Title: I79_004995 (Tensin-1), Cricetulus griseus

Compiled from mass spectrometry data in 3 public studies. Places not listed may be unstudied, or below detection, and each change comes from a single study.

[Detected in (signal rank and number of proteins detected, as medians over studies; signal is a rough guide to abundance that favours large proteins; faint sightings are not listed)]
- CHO-K1 cells | #1400 of 5500 (1 study)
- CHO-K1GS cells | #1500 of 4700 (1 study)

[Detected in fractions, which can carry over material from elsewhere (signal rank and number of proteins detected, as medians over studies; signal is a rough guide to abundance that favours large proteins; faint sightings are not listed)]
- CHO cells, subcellular fractions pooled | #1200 of 4600 (1 study)